Title: Escherichia coli srkA (Stress response kinase A) [P0C0K3]

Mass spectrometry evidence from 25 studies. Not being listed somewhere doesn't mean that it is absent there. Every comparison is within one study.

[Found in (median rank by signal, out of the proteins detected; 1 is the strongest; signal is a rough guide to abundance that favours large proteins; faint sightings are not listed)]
cultured cells; no. 1200 of 2100 (21 studies, middle half 970 to 1500)
cultured cells (Escherichia coli with Escherichia virus T7); no. 1500 of 2700 (1 study)
biofilm; no. 1700 of 2500 (1 study)

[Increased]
Escherichia coli K-12 MG1655 cells grown in MOPS glucose minimal medium | fur ryhB double deletion vs wild type, anaerobic growth | 9.7x (n=3)
Escherichia coli ATCC 25922 grown to early stationary phase in Mueller-Hinton broth | nitroxoline-resistant mutant M1 vs wild type | 1.8x (n=4)
Escherichia coli ATCC 25922 grown to early stationary phase in Mueller-Hinton broth | nitroxoline-resistant mutant M10 vs wild type | 2.2x (n=4)
Escherichia coli K-12 MG1655 cultures | 5x rnpA49 amplification vs rnpA49 parent, both at 30 C | 1.4x (n=2)
Escherichia coli K-12 MG1655 cultures | 5x rnpA49 amplification vs rnpA49 parent, both at 40 C | 1.6x (n=2)
soluble fraction of E. coli delta metC cells grown in minimal medium to stationary phase | Resc4 expression vs natural metC expression | 1.6x (n=3)

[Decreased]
uropathogenic Escherichia coli CFT073 cells grown in MOPS glucose minimal medium | aerobic vs anaerobic growth, wild type | 4.5x (n=3)
Escherichia coli K-12 MG1655 cells grown in Gutnick minimal medium and nitrogen-starved for 24 h | sdsR deletion vs wild type | 1.4x (n=3)